## LOC_Os03g42220 – T-complex protein 1 subunit beta in Oryza sativa

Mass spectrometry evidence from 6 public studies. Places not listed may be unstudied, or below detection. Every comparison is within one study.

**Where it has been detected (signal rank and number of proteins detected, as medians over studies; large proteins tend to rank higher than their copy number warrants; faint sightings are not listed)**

- shoot	rank 370 of 4300 (1 study)
- shoot (Oryza sativa with Rhizoctonia solani)	rank 390 of 4300 (1 study)
- anther	rank 300 of 1700 (1 study)
- leaf	rank 1000 of 4500 (2 studies, 1000 to 1100)
- cultured cells	rank 1000 of 1900 (1 study)
- leaf (Oryza sativa with Magnaporthe oryzae)	rank 1500 of 2300 (1 study)

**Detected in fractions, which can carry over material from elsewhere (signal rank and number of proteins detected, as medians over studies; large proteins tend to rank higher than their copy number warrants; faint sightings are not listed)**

- leaf sheath, plasma membrane	rank 330 of 1900 (1 study)
- shoot, extracellular vesicles	rank 610 of 3900 (1 study)
- shoot, extracellular vesicles (Oryza sativa with Rhizoctonia solani)	rank 760 of 3300 (1 study)